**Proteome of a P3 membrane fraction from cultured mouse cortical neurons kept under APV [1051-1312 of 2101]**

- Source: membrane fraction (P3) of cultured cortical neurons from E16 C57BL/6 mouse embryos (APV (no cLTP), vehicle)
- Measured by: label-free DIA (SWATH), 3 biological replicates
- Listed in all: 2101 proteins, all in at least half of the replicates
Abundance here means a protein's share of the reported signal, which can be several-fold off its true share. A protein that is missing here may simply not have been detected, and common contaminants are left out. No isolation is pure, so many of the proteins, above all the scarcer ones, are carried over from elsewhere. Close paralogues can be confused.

1051. Ubiquitin carboxyl-terminal hydrolase 7 (Usp7)	0.016%, usual location: nucleus and cytoplasm
1052. Prohibitin-2 (Phb2)	0.016%, usual location: mitochondrion and cytoplasm
1053. Tripartite motif-containing protein 2 (Trim2)	0.016%, usual location: cytoplasm
1054. Proteasomal ubiquitin receptor ADRM1 (Adrm1)	0.016%, found in 2 of 3, usual location: cytoplasm and nucleus
1055. Cytochrome b-c1 complex subunit 8 (Uqcrq)	0.016%, usual location: mitochondrion
1056. Solute carrier family 12 member 2 (Slc12a2)	0.016%, found in 2 of 3, usual location: basolateral cell membrane
1057. Proteasome activator complex subunit 2 (Psme2)	0.016%
1058. Eukaryotic translation initiation factor 5B (Eif5b)	0.016%, usual location: cytoplasm
1059. Exportin-7 (Xpo7)	0.016%, usual location: cytoplasm and nucleus
1060. Platelet-activating factor acetylhydrolase IB subunit alpha2 (Pafah1b2)	0.016%, found in 2 of 3, usual location: cytoplasm
1061. Dolichol-phosphate mannosyltransferase subunit 1 (Dpm1)	0.016%, usual location: endoplasmic reticulum
1062. 14-3-3 protein eta (Ywhah)	0.016%, found in 2 of 3, usual location: cytoplasm
1063. CUGBP Elav-like family member 1 (Celf1)	0.016%, usual location: nucleus and cytoplasm
1064. Guanylate cyclase soluble subunit beta-1 (Gucy1b1)	0.016%, usual location: cytoplasm
1065. Cytochrome c oxidase subunit 6C (Cox6c)	0.016%, found in 2 of 3, usual location: mitochondrion
1066. Rho GDP-dissociation inhibitor 1 (Arhgdia)	0.016%, usual location: cytoplasm
1067. Signal recognition particle subunit SRP54 (Srp54)	0.016%, usual location: nucleus and cytoplasm
1068. S-formylglutathione hydrolase (Esd)	0.016%, usual location: cytoplasm and cytoplasmic vesicle
1069. N-alpha-acetyltransferase 25, NatB auxiliary subunit (Naa25)	0.016%, usual location: cytoplasm
1070. Glycerol-3-phosphate dehydrogenase, mitochondrial (Gpd2)	0.016%, usual location: mitochondrion
1071. Sorbin and SH3 domain-containing protein 2 (Sorbs2)	0.016%, usual location: cytoplasm and perinuclear region
1072. E3 ubiquitin-protein ligase HECTD3 (Hectd3)	0.016%, usual location: cytoplasm and perinuclear region
1073. Ryanodine receptor 2 (Ryr2)	0.016%, usual location: sarcoplasmic reticulum membrane
1074. Heat shock 70 kDa protein 13 (Hspa13)	0.016%, usual location: microsome and endoplasmic reticulum
1075. Myosin-14 (Myh14)	0.016%
1076. Filamin-B (Flnb)	0.016%, usual location: cytoplasm and cell cortex
1077. Vacuolar protein sorting-associated protein 45 (Vps45)	0.016%, usual location: Golgi and endosome membrane
1078. Vitamin K epoxide reductase complex subunit 1-like protein 1 (Vkorc1l1)	0.016%, usual location: endoplasmic reticulum
1079. Heat shock protein 75 kDa, mitochondrial (Trap1)	0.016%, found in 2 of 3, usual location: mitochondrion
1080. Transmembrane emp24 domain-containing protein 2 (Tmed2)	0.016%, found in 2 of 3, usual location: cytoplasmic vesicle membrane and cytoplasmic vesicle
1081. Rab11 family-interacting protein 5 (Rab11fip5)	0.016%, found in 2 of 3, usual location: cytoplasm and recycling endosome membrane
1082. Flotillin-2 (Flot2)	0.015%, usual location: cell membrane and membrane
1083. Double-stranded RNA-binding protein Staufen homolog 2 (Stau2)	0.015%, usual location: cytoplasm and nucleus
1084. 1,5-anhydro-D-fructose reductase (Akr1e2)	0.015%, usual location: cytoplasm
1085. Vesicle-trafficking protein SEC22b (Sec22b)	0.015%, found in 2 of 3, usual location: endoplasmic reticulum and Golgi
1086. NSFL1 cofactor p47 (Nsfl1c)	0.015%, usual location: nucleus and Golgi
1087. NADH-ubiquinone oxidoreductase 75 kDa subunit, mitochondrial (Ndufs1)	0.015%, usual location: mitochondrion
1088. Beta-hexosaminidase subunit alpha (Hexa)	0.015%, usual location: lysosome
1089. Fatty acid-binding protein, heart (Fabp3)	0.015%, usual location: cytoplasm
1090. ATP-binding cassette sub-family F member 2 (Abcf2)	0.015%
1091. Coatomer subunit gamma-1 (Copg1)	0.015%, usual location: cytoplasm and cytosol
1092. Neurosecretory protein VGF (Vgf)	0.015%, usual location: secreted and cytoplasmic vesicle
1093. Platelet-activating factor acetylhydrolase IB subunit alpha1 (Pafah1b3)	0.015%, usual location: cytoplasm
1094. U6 snRNA-associated Sm-like protein LSm3 (Lsm3)	0.015%, found in 2 of 3, usual location: nucleus
1095. EARP and GARP complex-interacting protein 1 (Eipr1)	0.015%, found in 2 of 3, usual location: Golgi
1096. Serine racemase (Srr)	0.015%
1097. Protein O-GlcNAcase (Oga)	0.015%, usual location: cytoplasm and nucleus
1098. Oligodendrocyte-myelin glycoprotein (Omg)	0.015%, usual location: cell membrane
1099. Hippocalcin-like protein 1 (Hpcal1)	0.015%, found in 2 of 3, usual location: membrane
1100. Lymphocyte antigen 6H (Ly6h)	0.015%, found in 2 of 3, usual location: cell membrane
1101. Rab3 GTPase-activating protein non-catalytic subunit (Rab3gap2)	0.015%, usual location: cytoplasm and endoplasmic reticulum
1102. NEDD8-conjugating enzyme Ubc12 (Ube2m)	0.015%, found in 2 of 3
1103. Sorting nexin-1 (Snx1)	0.015%, usual location: endosome membrane and Golgi
1104. Ras-related protein Rab-15 (Rab15)	0.015%, usual location: cell membrane
1105. Cadherin-13 (Cdh13)	0.015%, found in 2 of 3, usual location: cell membrane and cytoplasm
1106. ADP-ribosylation factor-like protein 3 (Arl3)	0.015%, usual location: Golgi and cytoplasm
1107. Golgi-specific brefeldin A-resistance guanine nucleotide exchange factor 1 (Gbf1)	0.015%, usual location: Golgi and endoplasmic reticulum
1108. Thioredoxin-related transmembrane protein 4 (Tmx4)	0.015%, found in 2 of 3, usual location: nucleus and endoplasmic reticulum
1109. Pyruvate dehydrogenase protein X component, mitochondrial (Pdhx)	0.015%, usual location: mitochondrion
1110. Guided entry of tail-anchored proteins factor 1 (Get1)	0.015%, usual location: endoplasmic reticulum
1111. NPC intracellular cholesterol transporter 1 (Npc1)	0.015%, usual location: late endosome membrane and lysosome
1112. Catenin alpha-1 (Ctnna1)	0.015%, usual location: cytoplasm and cytoskeleton
1113. Leucyl-cystinyl aminopeptidase (Lnpep)	0.015%, usual location: cell membrane and endomembrane system
1114. Calpain small subunit 1 (Capns1)	0.015%, found in 2 of 3, usual location: cytoplasm and cell membrane
1115. Brefeldin A-inhibited guanine nucleotide-exchange protein 3 (Arfgef3)	0.015%, usual location: cytoplasmic vesicle and secretory vesicle
1116. Splicing factor 3B subunit 1 (Sf3b1)	0.015%, usual location: nucleus
1117. Copine-4 (Cpne4)	0.015%
1118. ATP synthase peripheral stalk subunit d, mitochondrial (Atp5pd)	0.015%, found in 2 of 3, usual location: mitochondrion
1119. KH domain-containing, RNA-binding, signal transduction-associated protein 3 (Khdrbs3)	0.015%, found in 2 of 3, usual location: nucleus
1120. Teneurin-1 (Tenm1)	0.015%, found in 2 of 3, usual location: cell membrane and cytoplasm
1121. Glypican-6 (Gpc6)	0.015%, found in 2 of 3, usual location: cell membrane and secreted
1122. Casein kinase I isoform alpha (Csnk1a1)	0.014%, usual location: cytoplasm and cytoskeleton
1123. Small nuclear ribonucleoprotein G (Snrpg)	0.014%, found in 2 of 3, usual location: cytoplasm and cytosol
1124. Ras-related protein Rab-11B (Rab11b)	0.014%, found in 2 of 3, usual location: recycling endosome membrane and cytoplasmic vesicle
1125. Programmed cell death protein 10 (Pdcd10)	0.014%, usual location: cytoplasm and Golgi
1126. Protein MON2 homolog (Mon2)	0.014%, usual location: early endosome membrane
1127. Elongin-C (Eloc)	0.014%, found in 2 of 3, usual location: nucleus
1128. eIF5-mimic protein 1 (Bzw2)	0.014%, usual location: cytoplasm
1129. AMP deaminase 2 (Ampd2)	0.014%
1130. Striatin-interacting protein 1 (Strip1)	0.014%, usual location: cytoplasm
1131. Microtubule-associated protein RP/EB family member 1 (Mapre1)	0.014%, found in 2 of 3, usual location: cytoplasm and cytoskeleton
1132. Protein argonaute-1 (Ago1)	0.014%, usual location: cytoplasm and p-body
1133. Triple functional domain protein (Trio)	0.014%, found in 2 of 3, usual location: cytoplasm and cell projection
1134. Long-chain-fatty-acid--CoA ligase ACSBG1 (Acsbg1)	0.014%, usual location: cytoplasm and cytoplasmic vesicle
1135. Purine-rich element-binding protein gamma (Purg)	0.014%, usual location: nucleus
1136. Copine-1 (Cpne1)	0.014%, usual location: nucleus and cytoplasm
1137. Serine/threonine-protein phosphatase 6 catalytic subunit (Ppp6c)	0.014%, usual location: mitochondrion and cytoplasm
1138. 2,4-dienoyl-CoA reductase [(3E)-enoyl-CoA-producing], mitochondrial (Decr1)	0.014%, found in 2 of 3, usual location: mitochondrion
1139. Retinol dehydrogenase 11 (Rdh11)	0.014%, usual location: endoplasmic reticulum
1140. Serine/threonine-protein kinase MARK1 (Mark1)	0.014%, usual location: cell membrane and cytoplasm
1141. Inactive phospholipase C-like protein 2 (Plcl2)	0.014%, usual location: cytoplasm
1142. Intersectin-1 (Itsn1)	0.014%, usual location: endomembrane system and synapse
1143. AP-3 complex subunit mu-2 (Ap3m2)	0.014%, usual location: Golgi and cytoplasmic vesicle membrane
1144. Nucleosome assembly protein 1-like 4 (Nap1l4)	0.014%, usual location: nucleus and cytoplasm
1145. Eukaryotic translation initiation factor 3 subunit I (Eif3i)	0.014%, usual location: cytoplasm
1146. Tubulin alpha chain-like 3 (Tubal3)	0.014%, usual location: cytoplasm and cytoskeleton
1147. Plexin-A1 (Plxna1)	0.014%, usual location: cell membrane
1148. Threonine--tRNA ligase 2, cytoplasmic (Tars3)	0.014%, usual location: cytoplasm and nucleus
1149. Derlin-1 (Derl1)	0.014%, usual location: endoplasmic reticulum
1150. Rho-associated protein kinase 2 (Rock2)	0.014%, usual location: cytoplasm and cell membrane
1151. SUMO-activating enzyme subunit 2 (Uba2)	0.014%, usual location: cytoplasm and nucleus
1152. BOS complex subunit NOMO1 (Nomo1)	0.014%, usual location: endoplasmic reticulum
1153. Electrogenic aspartate/glutamate antiporter SLC25A12, mitochondrial (Slc25a12)	0.014%, usual location: mitochondrion
1154. Very long-chain specific acyl-CoA dehydrogenase, mitochondrial (Acadvl)	0.014%, found in 2 of 3, usual location: mitochondrion
1155. NAD-dependent protein deacetylase sirtuin-2 (Sirt2)	0.014%, usual location: nucleus and cytoplasm
1156. Sodium bicarbonate cotransporter 3 (Slc4a7)	0.014%, usual location: basolateral cell membrane and apical cell membrane
1157. ELAV-like protein 3 (Elavl3)	0.014%
1158. Heterogeneous nuclear ribonucleoprotein Q (Hnrnpr)	0.014%, found in 2 of 3
1159. Leucine-rich repeat and immunoglobulin-like domain-containing nogo receptor-interacting protein 1 (Lingo1)	0.014%, usual location: cell membrane
1160. Phosphoserine phosphatase (Psph)	0.014%, usual location: cytoplasm and cytosol
1161. WD repeat-containing protein 37 (Wdr37)	0.014%, found in 2 of 3, usual location: cytoplasm and nucleus
1162. DNA replication licensing factor MCM2 (Mcm2)	0.014%, usual location: nucleus and chromosome
1163. Mitochondrial fission 1 protein (Fis1)	0.014%, found in 2 of 3, usual location: mitochondrion and peroxisome
1164. Astrotactin-1 (Astn1)	0.014%, usual location: cell membrane and perikaryon
1165. Vacuolar protein sorting-associated protein 26A (Vps26a)	0.014%, usual location: cytoplasm and endosome membrane
1166. CD81 antigen (Cd81)	0.014%, found in 2 of 3, usual location: cell membrane and basolateral cell membrane
1167. Glutathione S-transferase omega-1 (Gsto1)	0.014%, found in 2 of 3, usual location: cytoplasm and cytosol
1168. ATP synthase F(0) complex subunit g, mitochondrial (Atp5mg)	0.014%, found in 2 of 3, usual location: mitochondrion
1169. Broad substrate specificity ATP-binding cassette transporter ABCG2 (Abcg2)	0.014%, usual location: cell membrane and apical cell membrane
1170. Exportin-1 (Xpo1)	0.014%, usual location: cytoplasm and nucleus
1171. Cytoplasmic phosphatidylinositol transfer protein 1 (Pitpnc1)	0.014%, usual location: cytoplasm and nucleus
1172. NADH dehydrogenase [ubiquinone] 1 alpha subcomplex subunit 13 (Ndufa13)	0.014%, usual location: mitochondrion and nucleus
1173. Activator of 90 kDa heat shock protein ATPase homolog 1 (Ahsa1)	0.014%, found in 2 of 3, usual location: cytoplasm and cytosol
1174. CD166 antigen (Alcam)	0.014%, found in 2 of 3, usual location: cell membrane and cell projection
1175. Translationally-controlled tumor protein (Tpt1)	0.014%, found in 2 of 3, usual location: cytoplasm
1176. Copine-6 (Cpne6)	0.014%, usual location: cytoplasm and cell membrane
1177. Cyclin-dependent kinase 5 (Cdk5)	0.014%, found in 2 of 3, usual location: nucleus and cytoplasm
1178. Endophilin-B1 (Sh3glb1)	0.013%, usual location: cytoplasm and Golgi
1179. Vacuolar protein-sorting-associated protein 25 (Vps25)	0.013%, found in 2 of 3, usual location: cytoplasm and endosome membrane
1180. Heterogeneous nuclear ribonucleoprotein A/B (Hnrnpab)	0.013%, found in 2 of 3, usual location: nucleus and cytoplasm
1181. Succinate--CoA ligase [ADP-forming] subunit beta, mitochondrial (Sucla2)	0.013%, found in 2 of 3, usual location: mitochondrion
1182. Lysosomal alpha-glucosidase (Gaa)	0.013%, usual location: lysosome
1183. RuvB-like 2 (Ruvbl2)	0.013%, usual location: nucleus and nucleoplasm
1184. Glutamine--fructose-6-phosphate aminotransferase [isomerizing] 1 (Gfpt1)	0.013%
1185. Cytosolic non-specific dipeptidase (Cndp2)	0.013%, usual location: cytoplasm
1186. Kinesin light chain 2 (Klc2)	0.013%, usual location: cytoplasm and cytoskeleton
1187. Glutamate receptor 1 (Gria1)	0.013%, usual location: cell membrane and endoplasmic reticulum
1188. Small ribosomal subunit protein eS24 (Rps24)	0.013%, found in 2 of 3, usual location: cytoplasm and nucleus
1189. Small glutamine-rich tetratricopeptide repeat-containing protein alpha (Sgta)	0.013%, usual location: cytoplasm and nucleus
1190. Coatomer subunit beta (Copb1)	0.013%, usual location: cytoplasm and Golgi
1191. RNA 3'-terminal phosphate cyclase (RtcA)	0.013%, usual location: nucleus and nucleoplasm
1192. 3'-5' RNA helicase YTHDC2 (Ythdc2)	0.013%, found in 2 of 3, usual location: cytoplasm and perinuclear region
1193. A-kinase anchor protein SPHKAP (Sphkap)	0.013%, usual location: cytoplasm
1194. Eukaryotic translation initiation factor 2A (Eif2a)	0.013%
1195. E3 ubiquitin-protein transferase MAEA (Maea)	0.013%, usual location: cytoplasm and nucleus
1196. Cyclin-G-associated kinase (Gak)	0.013%, usual location: cytoplasm and perinuclear region
1197. Protein kinase C and casein kinase substrate in neurons protein 1 (Pacsin1)	0.013%, usual location: cytoplasm and cell projection
1198. SEC24 homolog B, COPII coat complex component (Sec24b)	0.013%
1199. Sec1 family domain-containing protein 1 (Scfd1)	0.013%, usual location: cytoplasm and endoplasmic reticulum
1200. Membrane-associated phosphatidylinositol transfer protein 1 (Pitpnm1)	0.013%, usual location: cytoplasm and Golgi
1201. ATP-dependent 6-phosphofructokinase, liver type (Pfkl)	0.013%, usual location: cytoplasm
1202. Synaptotagmin-5 (Syt5)	0.013%, usual location: cytoplasmic vesicle and secretory vesicle
1203. Long-chain-fatty-acid--CoA ligase 1 (Acsl1)	0.013%, usual location: mitochondrion and peroxisome
1204. Sorting nexin-12 (Snx12)	0.013%, found in 2 of 3, usual location: membrane
1205. Ephexin-1 (Ngef)	0.013%, usual location: cytoplasm and membrane
1206. Caskin-1 (Caskin1)	0.013%, usual location: cytoplasm
1207. Unconventional myosin-VI (Myo6)	0.013%, usual location: Golgi and nucleus
1208. CCR4-NOT transcription complex subunit 1 (Cnot1)	0.013%, usual location: cytoplasm and p-body
1209. Serine/threonine-protein phosphatase 5 (Ppp5c)	0.013%, usual location: nucleus and cytoplasm
1210. F-actin-capping protein subunit alpha-1 (Capza1)	0.013%, usual location: cytoplasm and cytoskeleton
1211. Splicing factor 3B subunit 3 (Sf3b3)	0.013%, usual location: nucleus
1212. Peptidyl-prolyl cis-trans isomerase FKBP4 (Fkbp4)	0.013%, found in 2 of 3, usual location: cytoplasm and cytosol
1213. Ras-related protein Rab-4B (Rab4b)	0.013%, usual location: cell membrane and early endosome membrane
1214. Calponin-3 (Cnn3)	0.013%
1215. PRA1 family protein 2 (Praf2)	0.013%, found in 2 of 3, usual location: endosome membrane
1216. Liprin-alpha-2 (Ppfia2)	0.013%, usual location: cytoplasm and cell surface
1217. Dematin (Dmtn)	0.013%, found in 2 of 3, usual location: cytoplasm and cytosol
1218. Synergin gamma (Synrg)	0.013%, usual location: cytoplasm and cytosol
1219. Trafficking protein particle complex subunit 13 (Trappc13)	0.013%, found in 2 of 3
1220. Thioredoxin-related transmembrane protein 2 (Tmx2)	0.013%, usual location: endoplasmic reticulum and mitochondrion
1221. Phosphatidylinositol 5-phosphate 4-kinase type-2 beta (Pip4k2b)	0.013%, found in 2 of 3, usual location: endoplasmic reticulum and cell membrane
1222. RUN domain-containing protein 3A (Rundc3a)	0.013%
1223. DNA repair nuclease/redox regulator APEX1 (Apex1)	0.013%, usual location: nucleus and nucleolus
1224. Neuromodulin (Gap43)	0.013%, found in 2 of 3, usual location: cell membrane and cell projection
1225. Cytochrome b-c1 complex subunit 1, mitochondrial (Uqcrc1)	0.013%, usual location: mitochondrion
1226. TOM1-like protein 2 (Tom1l2)	0.013%, found in 2 of 3
1227. Kalirin (Kalrn/Trio)	0.013%, usual location: cytoplasm and cytoskeleton
1228. Phosphatidate cytidylyltransferase 2 (Cds2)	0.013%, usual location: endoplasmic reticulum
1229. Ragulator complex protein LAMTOR5 (Lamtor5)	0.013%, usual location: lysosome and cytoplasm
1230. DnaJ homolog subfamily C member 5 (Dnajc5)	0.013%, found in 2 of 3, usual location: cytoplasm and cytosol
1231. Vacuolar protein sorting-associated protein 26B (Vps26b)	0.013%, found in 2 of 3, usual location: cytoplasm and membrane
1232. Glutamine amidotransferase-like class 1 domain-containing protein 3, mitochondrial (Gatd3)	0.013%, found in 2 of 3, usual location: mitochondrion
1233. Growth arrest-specific protein 7 (Gas7)	0.012%, usual location: cytoplasm
1234. Aldo-keto reductase family 1 member B1 (Akr1b1)	0.012%, usual location: cytoplasm
1235. Ubiquitin-conjugating enzyme E2 K (Ube2k)	0.012%, usual location: cytoplasm
1236. Mitochondrial 2-oxoglutarate/malate carrier protein (Slc25a11)	0.012%, usual location: mitochondrion
1237. Polypyrimidine tract-binding protein 2 (Ptbp2)	0.012%, usual location: nucleus
1238. Translocon-associated protein subunit alpha (Ssr1)	0.012%, usual location: endoplasmic reticulum
1239. Heterogeneous nuclear ribonucleoprotein H2 (Hnrnph2)	0.012%, usual location: nucleus and nucleoplasm
1240. Heme oxygenase 2 (Hmox2)	0.012%, usual location: microsome membrane and endoplasmic reticulum
1241. Cytoplasmic dynein 1 intermediate chain 1 (Dync1i1)	0.012%, usual location: cytoplasm and chromosome
1242. Electron transfer flavoprotein subunit alpha, mitochondrial (Etfa)	0.012%, found in 2 of 3, usual location: mitochondrion
1243. Basigin (Bsg)	0.012%, found in 2 of 3, usual location: cell membrane and photoreceptor inner segment
1244. AHNAK nucleoprotein (Ahnak)	0.012%
1245. ATP-dependent RNA helicase DHX30 (Dhx30)	0.012%, usual location: cytoplasm and mitochondrion
1246. Gelsolin (Gsn)	0.012%, found in 2 of 3, usual location: cytoplasm and cytoskeleton
1247. Arf-GAP with SH3 domain, ANK repeat and PH domain-containing protein 1 (Asap1)	0.012%, usual location: cytoplasm and membrane
1248. Proteasome assembly chaperone 1 (Psmg1)	0.012%, usual location: cytoplasm and endoplasmic reticulum
1249. CDGSH iron-sulfur domain-containing protein 2 (Cisd2)	0.012%, found in 2 of 3, usual location: endoplasmic reticulum and mitochondrion
1250. Vigilin (Hdlbp)	0.012%, usual location: cytoplasm and nucleus
1251. Monoacylglycerol lipase ABHD6 (Abhd6)	0.012%, usual location: late endosome membrane and lysosome
1252. Glutamate receptor ionotropic, NMDA 1 (Grin1)	0.012%, usual location: cell membrane and postsynaptic cell membrane
1253. Peroxisomal multifunctional enzyme type 2 (Hsd17b4)	0.012%, usual location: peroxisome
1254. Neurexin-1 (Nrxn1)	0.012%, usual location: presynaptic cell membrane
1255. Rap1 GTPase-activating protein 1 (Rap1gap)	0.012%, usual location: Golgi
1256. Casein kinase II subunit alpha' (Csnk2a2)	0.012%, usual location: nucleus and cytoplasm
1257. Lactoylglutathione lyase (Glo1)	0.012%
1258. Tubulin--tyrosine ligase-like protein 12 (Ttll12)	0.012%, usual location: cytoplasm and midbody
1259. Serine hydroxymethyltransferase, mitochondrial (Shmt2)	0.012%, usual location: mitochondrion and cytoplasm
1260. Stress-70 protein, mitochondrial (Hspa9)	0.012%, found in 2 of 3, usual location: mitochondrion and nucleus
1261. Serine/arginine-rich splicing factor 2 (Srsf2)	0.012%, found in 2 of 3, usual location: nucleus and nucleoplasm
1262. ER membrane protein complex subunit 3 (Emc3)	0.012%, usual location: endoplasmic reticulum
1263. Proteasome activator complex subunit 4 (Psme4)	0.012%, usual location: cytoplasm and cytosol
1264. Programmed cell death 6-interacting protein (Pdcd6ip)	0.012%, usual location: cytoplasm and cytosol
1265. Striatin-3 (Strn3)	0.012%, usual location: cytoplasm and membrane
1266. Lysosomal acid glucosylceramidase (Gba1)	0.012%, usual location: lysosome
1267. Traf2 and NCK-interacting protein kinase (Tnik)	0.012%, usual location: nucleus and cytoplasm
1268. Serine/threonine-protein kinase MRCK alpha (Cdc42bpa/Cdc42bpb)	0.012%, usual location: cytoplasm and cell projection
1269. Inosine-5'-monophosphate dehydrogenase 1 (Impdh1)	0.012%, usual location: cytoplasm and nucleus
1270. Trafficking protein particle complex subunit 10 (Trappc10)	0.012%, usual location: Golgi
1271. Cation-dependent mannose-6-phosphate receptor (M6pr)	0.012%, usual location: lysosome
1272. Large ribosomal subunit protein eL42 (Rpl36a)	0.012%, found in 2 of 3, usual location: cytoplasm
1273. Splicing factor 3B subunit 2 (Sf3b2)	0.012%, usual location: nucleus
1274. Ubiquitin carboxyl-terminal hydrolase 46 (Usp46/Usp12)	0.012%, found in 2 of 3, usual location: cytoplasm
1275. Serine/threonine-protein phosphatase 2A activator (Ptpa)	0.012%, usual location: cytoplasm and nucleus
1276. Fibroblast growth factor 12 (Fgf12)	0.012%, found in 2 of 3, usual location: nucleus
1277. Huntingtin (Htt)	0.012%, usual location: cytoplasm and nucleus
1278. Ras-related protein Ral-A (Rala)	0.012%, found in 2 of 3, usual location: cell membrane and cleavage furrow
1279. Sphingomyelin phosphodiesterase (Smpd1)	0.012%, usual location: lysosome and lipid droplet
1280. Elongator complex protein 2 (Elp2)	0.012%, usual location: cytoplasm and nucleus
1281. Pre-mRNA-processing factor 19 (Prpf19)	0.012%, found in 2 of 3, usual location: nucleus and nucleoplasm
1282. Glucose-induced degradation protein 8 homolog (Gid8)	0.012%, usual location: cytoplasm and nucleus
1283. C-Jun-amino-terminal kinase-interacting protein 4 (Spag9/Mapk8ip3)	0.012%, usual location: cytoplasm and perinuclear region
1284. VPS10 domain-containing receptor SorCS2 (Sorcs2)	0.011%, usual location: cell membrane and cell projection
1285. Phospholipid hydroperoxide glutathione peroxidase GPX4 (Gpx4)	0.011%, found in 2 of 3, usual location: mitochondrion and cytoplasm
1286. Glucose-6-phosphate 1-dehydrogenase X (G6pdx)	0.011%, found in 2 of 3, usual location: cytoplasm and cytosol
1287. Splicing factor 1 (Sf1)	0.011%, usual location: nucleus
1288. Protein-serine O-palmitoleoyltransferase porcupine (Porcn)	0.011%, usual location: endoplasmic reticulum
1289. Protein RER1 (Rer1)	0.011%, usual location: Golgi
1290. Calcium-transporting ATPase (Atp2b3)	0.011%, found in 2 of 3
1291. Acetyl-CoA carboxylase 2 (Acacb/Acaca)	0.011%, usual location: mitochondrion
1292. Transportin-2 (Tnpo2)	0.011%, usual location: cytoplasm and nucleus
1293. MAP kinase-activating death domain protein (Madd)	0.011%, usual location: cell membrane and cytoplasm
1294. Guanine nucleotide-binding protein subunit beta-5 (Gnb5)	0.011%, found in 2 of 3, usual location: membrane
1295. Pentraxin family member (Mptx2)	0.011%, found in 2 of 3
1296. Fractalkine (Cx3cl1)	0.011%, found in 2 of 3, usual location: cell membrane and secreted
1297. Geranylgeranyl pyrophosphate synthase (Ggps1)	0.011%, usual location: cytoplasm and perinuclear region
1298. Hepatoma-derived growth factor-related protein 3 (Hdgfl3)	0.011%, found in 2 of 3, usual location: nucleus
1299. Protein FAM98B (Fam98b)	0.011%, found in 2 of 3, usual location: nucleus and cytoplasm
1300. DNA replication licensing factor MCM5 (Mcm5)	0.011%, found in 2 of 3, usual location: nucleus and chromosome
1301. Synaptosomal-associated protein 47 (Snap47)	0.011%, found in 2 of 3, usual location: endomembrane system and cytoplasm
1302. Endophilin-B2 (Sh3glb2)	0.011%, found in 2 of 3, usual location: cytoplasm
1303. Band 4.1-like protein 2 (Epb41l2)	0.011%, found in 2 of 3, usual location: cytoplasm and cytoskeleton
1304. Echinoderm microtubule-associated protein-like 4 (Eml4)	0.011%, found in 2 of 3, usual location: cytoplasm and cytoskeleton
1305. RNA-binding protein with serine-rich domain 1 (Rnps1)	0.011%, usual location: nucleus and cytoplasm
1306. Protein FAM171A2 (Fam171a2)	0.011%, usual location: membrane
1307. Clustered mitochondria protein homolog (Cluh)	0.011%, usual location: cytoplasm and cytoplasmic granule
1308. Guanine nucleotide-exchange factor SEC12 (Preb)	0.011%, usual location: endoplasmic reticulum and nucleus
1309. Rap1 GTPase-GDP dissociation stimulator 1 (Rap1gds1)	0.011%, usual location: cytoplasm and cytosol
1310. Phosphatidylinositol 5-phosphate 4-kinase type-2 alpha (Pip4k2a/Pip4k2b)	0.011%, found in 2 of 3, usual location: cell membrane and nucleus
1311. Hsp90 co-chaperone Cdc37 (Cdc37)	0.011%, found in 2 of 3, usual location: cytoplasm
1312. Cytochrome b-c1 complex subunit 7 (Uqcrb)	0.011%, found in 2 of 3, usual location: mitochondrion